tmed10 (Tmed10 protein) in Danio rerio

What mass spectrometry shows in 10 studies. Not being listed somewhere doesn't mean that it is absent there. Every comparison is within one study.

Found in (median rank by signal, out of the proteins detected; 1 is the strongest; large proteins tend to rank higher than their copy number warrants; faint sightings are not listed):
embryo	no. 580 of 3800 (1 study)
larval trunk	no. 730 of 5700 (1 study)
liver	no. 710 of 5200 (1 study)
atrium	no. 920 of 5300 (1 study)
ventricle	no. 1100 of 5000 (1 study)
eye	no. 870 of 2700 (1 study)
endothelial cells	no. 750 of 2000 (1 study)
testis	no. 640 of 1100 (1 study)
larva	no. 850 of 1300 (1 study)
PAC2 cells	no. 1900 of 6400 (1 study)
sperm	no. 1700 of 4700 (1 study)